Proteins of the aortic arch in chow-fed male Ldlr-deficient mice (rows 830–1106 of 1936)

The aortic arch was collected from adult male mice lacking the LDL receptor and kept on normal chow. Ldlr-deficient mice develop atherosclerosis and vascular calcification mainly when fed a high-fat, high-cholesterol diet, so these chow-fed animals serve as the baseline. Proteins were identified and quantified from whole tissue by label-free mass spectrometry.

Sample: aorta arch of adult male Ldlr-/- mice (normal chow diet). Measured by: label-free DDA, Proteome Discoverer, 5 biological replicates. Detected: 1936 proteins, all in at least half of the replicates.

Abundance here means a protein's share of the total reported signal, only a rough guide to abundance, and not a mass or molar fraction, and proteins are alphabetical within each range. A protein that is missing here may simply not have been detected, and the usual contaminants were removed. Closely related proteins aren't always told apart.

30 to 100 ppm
- Aars1 Alanine--tRNA ligase, cytoplasmic [Q8BGQ7]
- Abhd14b Protein ABHD14B [E9QN99]
- Abracl Costars family protein ABRACL [E9QMV2]
- Acaca Acetyl-CoA carboxylase 1 [Q5SWU9]
- Acadsb Short/branched chain specific acyl-CoA dehydrogenase, mitochondrial [Q9DBL1]
- Acot2 Acyl-coenzyme A thioesterase 2, mitochondrial [Q9QYR9]
- Actr1b Beta-centractin [Q8R5C5]
- Acyp2 Acylphosphatase-2 [P56375]
- Add1 Alpha-adducin [Q9QYC0]
- Alcam CD166 antigen [Q61490]
- Aldh3a2 Aldehyde dehydrogenase [B1ATI0]
- Aldh9a1 4-trimethylaminobutyraldehyde dehydrogenase [Q9JLJ2]
- Anp32e Acidic leucine-rich nuclear phosphoprotein 32 family member E [P97822]
- Ap1b1 AP-1 complex subunit beta-1 [O35643]
- Ap2m1 AP-2 complex subunit mu [P84091]
- Aprt Adenine phosphoribosyltransferase [P08030]
- Aqp1 Aquaporin-1 [Q02013]
- Arhgdib Rho GDP-dissociation inhibitor 2 [Q61599]
- Arl3 ADP-ribosylation factor-like protein 3 [Q9WUL7]
- Atp5if1 ATPase inhibitor, mitochondrial [O35143]
- B2m Beta-2-microglobulin [P01887]
- Bax Apoptosis regulator BAX [Q07813]
- Blvra Biliverdin reductase A [Q9CY64]
- Bpgm Bisphosphoglycerate mutase [P15327]
- Bpnt1 3'(2'),5'-bisphosphate nucleotidase 1 [A0A1B0GRV0]
- Camk2g Calcium/calmodulin-dependent protein kinase [A0A2I3BQP6]
- Caprin1 Caprin-1 [Q60865]
- Capza1 F-actin-capping protein subunit alpha [Q5RKN9]
- Cat Catalase [P24270]
- Cbr3 Carbonyl reductase [NADPH] 3 [Q8K354]
- Cd109 CD109 antigen [Q8R422]
- Clip1 CAP-Gly domain-containing linker protein 1 [Q922J3]
- Col4a2 Collagen alpha-2(IV) chain [P08122]
- Cops4 COP9 signalosome complex subunit 4 [O88544]
- Cryl1 Lambda-crystallin homolog [Q99KP3]
- Ctnna1 Catenin alpha-1 [P26231]
- Cyfip1 Cytoplasmic FMR1-interacting protein 1 [Q7TMB8]
- Dapk3 Death-associated protein kinase 3 [O54784]
- Dbnl Drebrin-like protein [Q62418]
- Ddb1 DNA damage-binding protein 1 [Q3U1J4]
- Dhx9 RNA helicase [E9QNN1]
- Dnm1l Dynamin-1-like protein [Q8K1M6]
- Dnm2 Dynamin GTPase [F8WIV5]
- Dynll2 Dynein light chain 2, cytoplasmic [Q9D0M5]
- Dynlrb1 Dynein light chain roadblock [A2AVR9]
- Eif2s1 Eukaryotic translation initiation factor 2 subunit 1 [Q6ZWX6]
- Eif4g1 Eukaryotic translation initiation factor 4 gamma 1 [Q6NZJ6]
- Ephx2 Bifunctional epoxide hydrolase 2 [P34914]
- Epn2 Epsin-2 [J3QNT7]
- Erp29 Endoplasmic reticulum resident protein 29 [P57759]
- Erp44 Endoplasmic reticulum resident protein 44 [Q9D1Q6]
- Fah Fumarylacetoacetase [P35505]
- Fbln1 Fibulin-1 [Q08879]
- Fbln2 Fibulin-2 [P37889]
- Fis1 Mitochondrial fission 1 protein [Q9CQ92]
- Fkbp4 Peptidyl-prolyl cis-trans isomerase FKBP4 [P30416]
- Galk1 Galactokinase [Q9R0N0]
- Glrx3 Glutaredoxin-3 [Q9CQM9]
- Gnao1 Guanine nucleotide-binding protein G(o) subunit alpha [P18872]
- Gnb1 Guanine nucleotide-binding protein G(I)/G(S)/G(T) subunit beta-1 [P62874]
- Gorasp2 Golgi reassembly-stacking protein 2 [Q99JX3]
- Gsto1 Glutathione S-transferase omega-1 [O09131]
- Gucy1b1 Guanylate cyclase soluble subunit beta-1 [O54865]
- Hars1 Histidine--tRNA ligase, cytoplasmic [Q61035]
- Hbb-y Hemoglobin subunit epsilon-Y2 [P02104]
- Hibch 3-hydroxyisobutyryl-CoA hydrolase, mitochondrial [Q8QZS1]
- Hnrnpc Heterogeneous nuclear ribonucleoproteins C1/C2 [Q9Z204]
- Hnrnpd Heterogeneous nuclear ribonucleoprotein D0 [Q60668]
- Hnrnpdl Heterogeneous nuclear ribonucleoprotein D-like [D3YTQ3]
- Hnrnpr Heterogeneous nuclear ribonucleoprotein R [Q8VHM5]
- Hnrnpul2 Heterogeneous nuclear ribonucleoprotein U-like protein 2 [Q00PI9]
- Hp Haptoglobin [Q61646]
- Hp1bp3 Heterochromatin protein 1-binding protein 3 [Q3TEA8]
- Hspa4l Heat shock 70 kDa protein 4L [P48722]
- Hspb8 Heat shock protein beta-8 [Q9JK92]
- Idh3g Isocitrate dehydrogenase [NAD] subunit gamma 1, mitochondrial [P70404]
- Ighg1 Ig gamma-1 chain C region secreted form [A0A0A6YWR2]
- Igkv5-39 Immunoglobulin kappa variable 5-39 [A0A075B5M7]
- Itga5 Integrin alpha-5 [P11688]
- Itgb5 Integrin beta [Q6PE70]
- Khsrp Far upstream element-binding protein 2 [Q3U0V1]
- Klc1 Kinesin light chain [A0A5F8MPZ2]
- Lamp2 Lysosome-associated membrane glycoprotein 2 [P17047]
- Limch1 LIM and calponin homology domains-containing protein 1 [A0A571BG24]
- Lman1 Protein ERGIC-53 [Q9D0F3]
- Lman2 Vesicular integral-membrane protein VIP36 [Q9DBH5]
- Lrpprc Leucine-rich PPR motif-containing protein, mitochondrial [Q6PB66]
- Lsm6 U6 snRNA-associated Sm-like protein LSm6 [P62313]
- Lypla1 Acyl-protein thioesterase 1 [P97823]
- Lzic Protein LZIC [Q8K3C3]
- Macroh2a1 Core histone macro-H2A.1 [Q9QZQ8]
- Maoa Amine oxidase [flavin-containing] A [Q64133]
- Map3k20 Mitogen-activated protein kinase kinase kinase 20 [Q9ESL4]
- Mapk3 Mitogen-activated protein kinase 3 [Q63844]
- Marcks Myristoylated alanine-rich C-kinase substrate [P26645]
- Mccc1 Methylcrotonoyl-CoA carboxylase subunit alpha, mitochondrial [Q99MR8]
- Mccc2 Methylcrotonoyl-CoA carboxylase beta chain, mitochondrial [Q3ULD5]
- Mecp2 Methyl-CpG-binding protein 2 [Q9Z2D6]
- Mmut Methylmalonyl-CoA mutase, mitochondrial [P16332]
- Msrb3 Methionine-R-sulfoxide reductase B3, mitochondrial [Q8BU85]
- Mup11 Major urinary protein 11 [P04938]
- Myl11 Myosin regulatory light chain 11 [P97457]
- Myl4 Myosin light chain 4 [P09541]
- Nampt Nicotinamide phosphoribosyltransferase [Q99KQ4]
- Nap1l1 Nucleosome assembly protein 1-like 1 [P28656]
- Nap1l4 Nap1l4 protein [B7ZNL2]
- Ncapg2 Condensin-2 complex subunit G2 [Q6DFV1]
- Ndufa12 NADH dehydrogenase [ubiquinone] 1 alpha subcomplex subunit 12 [A0A0R4J275]
- Ndufa2 NADH dehydrogenase [ubiquinone] 1 alpha subcomplex subunit 2 [Q9CQ75]
- Ndufa5 NADH dehydrogenase [ubiquinone] 1 alpha subcomplex subunit 5 [Q9CPP6]
- Ndufa6 NADH dehydrogenase [ubiquinone] 1 alpha subcomplex subunit 6 [Q9CQZ5]
- Ndufb10 NADH dehydrogenase [ubiquinone] 1 beta subcomplex subunit 10 [Q9DCS9]
- Ndufs6 NADH dehydrogenase [ubiquinone] iron-sulfur protein 6, mitochondrial [A0A1Y7VM38]
- Ndufs7 NADH dehydrogenase [ubiquinone] iron-sulfur protein 7, mitochondrial [Q9DC70]
- Nedd8 Ubiquitin-like protein NEDD8 [P29595]
- Nexn Nexilin [A0A0G2JEX1]
- Nipsnap2 Protein NipSnap homolog 2 [O55126]
- Nono Non-POU domain-containing octamer-binding protein [Q99K48]
- Npnt Nephronectin [Q91V88]
- Nsf Vesicle-fusing ATPase [P46460]
- Nudc Nuclear migration protein nudC [O35685]
- Ostf1 Osteoclast-stimulating factor 1 [Q62422]
- Otub1 Ubiquitin thioesterase OTUB1 [Q7TQI3]
- Oxsr1 Serine/threonine-protein kinase OSR1 [Q6P9R2]
- Pakap Paralemmin A kinase anchor protein [F7AA26]
- Pck2 Phosphoenolpyruvate carboxykinase (GTP) [A0A0R4J0G0]
- Pdxk Pyridoxal kinase [Q8K183]
- Plin3 Perilipin-3 [Q9DBG5]
- Ppp1r12c Protein phosphatase 1 regulatory subunit 12C [Q3UMT1]
- Ppp1r7 Protein phosphatase 1 regulatory subunit 7 [Q3UM45]
- Prdx4 Peroxiredoxin-4 [O08807]
- Prkar1a cAMP-dependent protein kinase type I-alpha regulatory subunit [Q9DBC7]
- Psmb3 Proteasome subunit beta type-3 [Q9R1P1]
- Psmb5 Proteasome subunit beta type-5 [O55234]
- Psmd12 26S proteasome non-ATPase regulatory subunit 12 [Q9D8W5]
- Psmd13 26S proteasome non-ATPase regulatory subunit 13 [Q9WVJ2]
- Psmd3 26S proteasome non-ATPase regulatory subunit 3 [P14685]
- Ptges3 Prostaglandin E synthase 3 [Q9R0Q7]
- Ptpn11 Tyrosine-protein phosphatase non-receptor type 11 [P35235]
- Rab5c Ras-related protein Rab-5C [P35278]
- Rab6a Ras-related protein Rab-6A [P35279]
- Rap1b Ras-related protein Rap-1b [Q99JI6]
- Rars1 Arginine--tRNA ligase, cytoplasmic [Q9D0I9]
- Rbbp9 Serine hydrolase RBBP9 [O88851]
- Rbm3 RNA-binding protein 3 [Q8BG13]
- Rbmx RNA-binding motif protein, X chromosome [Q9WV02]
- Rdx Radixin [A0A5F8MPB9]
- Rexo2 Oligoribonuclease, mitochondrial [Q9D8S4]
- Rnpep Aminopeptidase B [Q8VCT3]
- Rpl15 Large ribosomal subunit protein eL15 [Q9CZM2]
- Rpl19 Large ribosomal subunit protein eL19 [P84099]
- Rpl22 Large ribosomal subunit protein eL22 [P67984]
- Rpl23a Large ribosomal subunit protein uL23 [P62751]
- Rpl26 Large ribosomal subunit protein uL24 [P61255]
- Rpl27a Large ribosomal subunit protein uL15 [P14115]
- Rpl28 Large ribosomal subunit protein eL28 [P41105]
- Rpl4 Large ribosomal subunit protein uL4 [Q9D8E6]
- Rpl7a Large ribosomal subunit protein eL8 [P12970]
- Rpl9-ps6 60S ribosomal protein L9 [A0A140T8T4]
- Rps10 Small ribosomal subunit protein eS10 [P63325]
- Rps15a Small ribosomal subunit protein uS8 [P62245]
- Rps25 Small ribosomal subunit protein eS25 [P62852]
- Rps26 Small ribosomal subunit protein eS26 [P62855]
- Rps7 Small ribosomal subunit protein eS7 [P62082]
- Sar1b Small COPII coat GTPase SAR1B [Q9CQC9]
- Scamp1 Secretory carrier-associated membrane protein 1 [Q8K021]
- Sec23a Protein transport protein Sec23A [Q01405]
- Serpinf1 Pigment epithelium-derived factor [P97298]
- Set Protein SET [Q9EQU5]
- Sfpq Splicing factor, proline- and glutamine-rich [Q8VIJ6]
- Sgcg Gamma-sarcoglycan [P82348]
- Slc25a1 Tricarboxylate transport protein, mitochondrial [Q8JZU2]
- Slc44a2 Choline transporter-like protein 2 [Q8BY89]
- Snca Alpha-synuclein [O55042]
- Snx3 Sorting nexin-3 [O70492]
- Sord Sorbitol dehydrogenase [Q64442]
- Sri Sorcin [Q6P069]
- Srsf1 Serine/arginine-rich splicing factor 1 [H7BX95]
- Ssbp1 Single-stranded DNA-binding protein, mitochondrial [Q8R2K3]
- Stk24 Serine/threonine-protein kinase 24 [Q99KH8]
- Sypl1 Synaptophysin-like protein 1 [O09117]
- Tinagl1 Tubulointerstitial nephritis antigen-like [Q99JR5]
- Tmod3 Tropomodulin-3 [Q9JHJ0]
- Tnc Tenascin [Q80YX1]
- Tpr Nucleoprotein TPR [F6ZDS4]
- Trip10 Cdc42-interacting protein 4 [Q8CJ53]
- Tuba1a Tubulin alpha-1A chain [P68369]
- Tubb6 Tubulin beta-6 chain [Q922F4]
- Ufm1 Ubiquitin-fold modifier 1 [P61961]
- Uqcr10 Cytochrome b-c1 complex subunit 9 [Q8R1I1]
- Uso1 General vesicular transport factor p115 [Q9Z1Z0]
- Vamp2 Synaptobrevin-2 [B0QZN5]
- Vdac3 Voltage-dependent anion-selective channel protein 3 [J3QMG3]
- Vwa1 von Willebrand factor A domain-containing protein 1 [Q8R2Z5]

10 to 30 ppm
- Acaa1a 3-ketoacyl-CoA thiolase A, peroxisomal [Q921H8]
- Ahsa1 Activator of 90 kDa heat shock protein ATPase homolog 1 [Q8BK64]
- Apool MICOS complex subunit Mic27 [Q78IK4]
- Arhgef7 Rho guanine nucleotide exchange factor 7 [Q9ES28]
- Arpp19 cAMP-regulated phosphoprotein 19 [E9Q827]
- Atp6v0d1 V-type proton ATPase subunit d 1 [P51863]
- Atp6v1c1 V-type proton ATPase subunit C 1 [Q9Z1G3]
- Bcat2 Branched-chain-amino-acid aminotransferase, mitochondrial [O35855]
- Cab39 Calcium-binding protein 39 [Q06138]
- Clec3b Tetranectin [P43025]
- Colec12 Collectin-12 [Q8K4Q8]
- Cpne1 Copine-1 [Q8C166]
- Dcps m7GpppX diphosphatase [Q9DAR7]
- Ddx17 RNA helicase [Q3U741]
- Dysf Dysferlin [A0A0N4SVX9]
- Eif3b Eukaryotic translation initiation factor 3 subunit B [Q8JZQ9]
- Eif3l Eukaryotic translation initiation factor 3 subunit L [Q8QZY1]
- Eif4a2 Eukaryotic initiation factor 4A-II [P10630]
- Eln Elastin [P54320]
- Elob Elongin-B [P62869]
- Erlin2 Erlin-2 [Q8BFZ9]
- Fam114a1 Protein Noxp20 [Q9D281]
- Fdps Farnesyl pyrophosphate synthase [Q920E5]
- Fkbp9 Peptidyl-prolyl cis-trans isomerase FKBP9 [Q9Z247]
- Fmo1 Flavin-containing monooxygenase 1 [P50285]
- Gars1 Glycine--tRNA ligase [Q9CZD3]
- Gpx4 Phospholipid hydroperoxide glutathione peroxidase GPX4 [O70325]
- Gsr Glutathione reductase, mitochondrial [P47791]
- Gstz1 Maleylacetoacetate isomerase [Q9WVL0]
- H2-D1 H-2 class I histocompatibility antigen, D-K alpha chain [G3UZP7]
- Hint2 Adenosine 5'-monophosphoramidase HINT2 [Q9D0S9]
- Hprt1 Hypoxanthine-guanine phosphoribosyltransferase [P00493]
- Hsd17b4 Peroxisomal multifunctional enzyme type 2 [P51660]
- Itgb3 Integrin beta-3 [O54890]
- Lnpep Leucyl-cystinyl aminopeptidase [Q8C129]
- Matr3 Matrin-3 [Q8K310]
- Mbnl1 Muscleblind-like protein 1 [G3X9Q0]
- Mgll Monoglyceride lipase [D3YYS6]
- Mpc2 Mitochondrial pyruvate carrier 2 [Q9D023]
- Mtatp8 ATP synthase F(0) complex subunit 8 [P03930]
- Mtch2 Mitochondrial carrier homolog 2 [Q791V5]
- Mydgf Myeloid-derived growth factor [Q9CPT4]
- Myl12a Myosin, light chain 12A, regulatory, non-sarcomeric [Q6ZWQ9]
- Naxd ATP-dependent (S)-NAD(P)H-hydrate dehydratase [K3W4M4]
- Naxe NAD(P)H-hydrate epimerase [Q8K4Z3]
- Ndrg2 Protein NDRG2 [Q9QYG0]
- Nptn Neuroplastin [P97300]
- Nqo2 Ribosyldihydronicotinamide dehydrogenase [quinone] [Q9JI75]
- Ntn1 Netrin-1 [O09118]
- Nucb2 Nucleobindin-2 [P81117]
- Numa1 Nuclear mitotic apparatus protein 1 [E9Q7G0]
- Palm Paralemmin-1 [Q9Z0P4]
- Pcbp2 Poly(rC)-binding protein 2 [Q61990]
- Pcp4l1 Purkinje cell protein 4-like protein 1 [Q6W8Q3]
- Pltp Phospholipid transfer protein [P55065]
- Ppp1ca Serine/threonine-protein phosphatase PP1-alpha catalytic subunit [P62137]
- Prkacb cAMP-dependent protein kinase catalytic subunit beta [P68181]
- Psmd7 26S proteasome non-ATPase regulatory subunit 7 [P26516]
- Q8C3W1 Uncharacterized protein C1orf198 homolog
- Ralb Ras-related protein Ral-B [Q9JIW9]
- Rbpms RNA-binding protein with multiple splicing [Q9WVB0]
- Rps11 Small ribosomal subunit protein uS17 [P62281]
- Rps13 Small ribosomal subunit protein uS15 [P62301]
- Rps21 Small ribosomal subunit protein eS21 [Q9CQR2]
- Sae1 SUMO-activating enzyme subunit 1 [Q9R1T2]
- Sar1a Small COPII coat GTPase SAR1A [P36536]
- Sars Seryl-tRNA synthetase [Q8C483]
- Selenof Selenoprotein F [A0A0R4J0K1]
- Serping1 Plasma protease C1 inhibitor [P97290]
- Stom Stomatin [P54116]
- Strap Serine-threonine kinase receptor-associated protein [Q9Z1Z2]
- Thop1 Thimet oligopeptidase [A0A0R4IZY0]
- Thy1 Thy-1 membrane glycoprotein [P01831]
- Tmed9 Transmembrane emp24 domain-containing protein 9 [Q99KF1]
- Tns2 Tensin-2 [Q8CGB6]
- Trappc3 Trafficking protein particle complex subunit 3 [O55013]
- Tsn Translin [Q62348]
- Tubb4a Tubulin beta-4A chain [Q9D6F9]
- Txnl1 Thioredoxin-like protein 1 [A0A498WGD8]
- Usp14 Ubiquitin carboxyl-terminal hydrolase 14 [Q9JMA1]
- Xdh Xanthine dehydrogenase/oxidase [Q00519]
- Xpo1 Exportin-1 [Q6P5F9]
- Ybx1 Y-box-binding protein 1 [P62960]